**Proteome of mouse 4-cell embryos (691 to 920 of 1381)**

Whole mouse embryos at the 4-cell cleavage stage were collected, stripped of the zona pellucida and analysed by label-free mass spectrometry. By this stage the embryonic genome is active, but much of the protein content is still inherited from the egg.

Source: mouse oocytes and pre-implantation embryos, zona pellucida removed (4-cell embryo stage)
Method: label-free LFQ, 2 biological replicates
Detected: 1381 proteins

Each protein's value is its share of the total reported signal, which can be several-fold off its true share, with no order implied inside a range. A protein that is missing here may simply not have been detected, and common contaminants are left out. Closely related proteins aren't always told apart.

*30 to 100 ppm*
Gene	Protein id
Abhd12	Q99LR1
Acbd3	Q8BMP6
Acly	Q91V92
Acot7	Q91V12
Actr1a/Actr1b	P61164
Adpgk	Q8VDL4
Adsl	P54822
Afdn	Q9QZQ1
Aimp1	P31230
Akr1b8	P45377
Anp32a	O35381
Ap1m1	P35585
Ap1m2	Q9WVP1
Ap2a2	P17427
Ap2b1	Q9DBG3
Arl3	Q9WUL7
Armc1	Q9D7A8
Arpc5l	Q9D898
Atad1	Q9D5T0
Atl2	Q6PA06
Atl3	Q91YH5
Atox1	O08997
Atp5f1d	Q9D3D9
Atp6ap2	Q9CYN9
Atp6v1h	Q8BVE3
Bola2	Q8BGS2
Cab39	Q06138
Cab39l	Q9DB16
Capn1	O35350
Capzb	P47757
Cdc37	Q61081
Chordc1	Q9D1P4
Ciao1	Q99KN2
Cit	P49025
Clpb	Q60649
Clta	O08585
Cltb	Q6IRU5
Clybl	Q8R4N0
Cnot1	Q6ZQ08
Cox6b1	P56391
Cox6c	Q9CPQ1
Creld2	Q9CYA0
Crk	Q64010
Ctps2	P70303
Dad1	P61804
Dclk2	Q6PGN3
Dcp1a	Q91YD3
Ddi2	A2ADY9
Ddx6	P54823
Dhfr	P00375
Dnaaf5	B9EJR8
Dnajb4	Q9D832
Dnajb6	O54946
Dtymk	P97930
Dync1i2	O88487
Dync1li1	Q8R1Q8
Ehd4	Q9EQP2
Eif3a	P23116
Eif3b	Q8JZQ9
Eif3c	Q8R1B4
Eif3i	Q9QZD9
Eif3j1/Eif3j2	Q3UGC7
Eif4a3	Q91VC3
Eif4e	P63073
Eif4h	Q9WUK2
Eif5	P59325
Elmod2	Q8BGF6
Esd	Q9R0P3
Esyt1	Q3U7R1
Etf1	Q8BWY3
Faah	O08914
Fbp2	P70695
Fkbp1a	P26883
Fpgs	P48760
Fsd1	Q7TPM6
Fxr1	Q61584
Gclm	O09172
Gfpt1	P47856
Glo1	Q9CPU0
Gnai3	Q9DC51
Gnb1	P62874
Gspt1	Q8R050
Gsr	P47791
Gsta1/Gsta2	P13745
Hibadh	Q99L13
Hikeshi	Q9DD02
Hmgb2	P30681
Hnrnpd	Q60668
Hnrnpf	Q9Z2X1
Hook1	Q8BIL5
Hscb	Q8K3A0
Hspa1a/Hspa1b	Q61696
Iah1	Q9DB29
Iars2	Q8BIJ6
Ifit1	Q64282
Ist1	Q9CX00
Ivd	Q9JHI5
Kars1	Q99MN1
Kdm2b	Q6P1G2
Kif23	E9Q5G3
Kif4	P33174
Kntc1	Q8C3Y4
Ktn1	Q61595
Lamtor1	Q9CQ22
Lancl1	O89112
Lars1	Q8BMJ2
Lhpp	Q9D7I5
Lsm1	Q8VC85
Lsm3	P62311
Lsm5	P62322
Manf	Q9CXI5
Map2k1	P31938
Mapk1	P63085
Mat2a	Q3THS6
Mcm2	P97310
Mcm3	P25206
Micu1	Q8VCX5
Mob4	Q6PEB6
Mtx2	O88441
Myo18a	Q9JMH9
Napa	Q9DB05
Nars1	Q8BP47
Ncstn	P57716
Ndufs1	Q91VD9
Ndufv2	Q9D6J6
Nedd8	P29595
Nfs1	Q9Z1J3
Nrdc	Q8BHG1
Nub1	P54729
Nucb1	Q02819
Ola1	Q9CZ30
Osbpl8	B9EJ86
Paics	Q9DCL9
Paip1	Q8VE62
Parl	Q5XJY4
Pbdc1	Q9D0B6
Pcbp2	Q61990
Pcca	Q91ZA3
Pccb	Q99MN9
Pdxp	P60487
Pex14	Q9R0A0
Pgm1	Q9D0F9
Pgp	Q8CHP8
Pgrmc2	Q80UU9
Phgdh	Q61753
Pigs	Q6PD26
Pik3r1	P26450
Pik3r4	Q8VD65
Pin1	Q9QUR7
Pisd	Q8BSF4
Plin3	Q9DBG5
Ppid	Q9CR16
Ppme1	Q8BVQ5
Ppp1cc	P63087
Prdx6	O08709
Prps1	Q9D7G0
Prxl2a	Q9CYH2
Psma1	Q9R1P4
Psma2	P49722
Psmb2	Q9R1P3
Psmd1	Q3TXS7
Psmd12	Q9D8W5
Psmd7	P26516
Psmf1	Q8BHL8
Ptbp1	P17225
Ptpn11	P35235
Q91V76	Q91V76
Rab38	Q8QZZ8
Rab4b	Q91ZR1
Rab5a	Q9CQD1
Rab5b	P61021
Rabggta	Q9JHK4
Rala	P63321
Rap1gds1	E9Q912
Rdh11	Q9QYF1
Rmdn1	Q9DCV4
Rmdn3	Q3UJU9
Rpa1	Q8VEE4
Rpl24	Q8BP67
Rpl26	P61255
Rpl31	P62900
Rpl38	Q9JJI8
Rpl5	P47962
Rpl6	P47911
Rps14	P62264
Rps28	P62858
Rps5	P97461
Rps9	Q6ZWN5
Rragc/Rragd	Q99K70
Rrm2b	Q6PEE3
RTRAF	Q9CQE8
Ruvbl2	Q9WTM5
Sbds	P70122
Sec13	Q9D1M0
Sec61b	Q9CQS8
Septin2	P42208
Serbp1	Q9CY58
Slc12a9	Q99MR3
Slc25a1	Q8JZU2
Slc25a10	Q9QZD8
Slc25a35	Q5SWT3
Slc30a3	P97441
Slc3a2	P10852
Sms	P97355
Snrpd2	P62317
Snx9	Q91VH2
Ssrp1	Q08943
Stmn1	P54227
Strap	Q9Z1Z2
Stx5	Q8K1E0
Surf4	Q64310
Syncrip	Q7TMK9
Tcl1b2	P56841
Timm9	Q9WV98
Tm9sf2	P58021
Tpd52l2	Q9CYZ2
Trap1	Q9CQN1
Tusc3	Q8BTV1
Txn	P10639
Uba2	Q9Z1F9
Ube2l3	P68037
Ubfd1	Q78JW9
Uqcrb	Q9D855
Uqcrfs1	Q9CR68
Usp14	Q9JMA1
Vac14	Q80WQ2
Vcl	Q64727
Wars1	P32921
Zp3	P10761
Zw10	O54692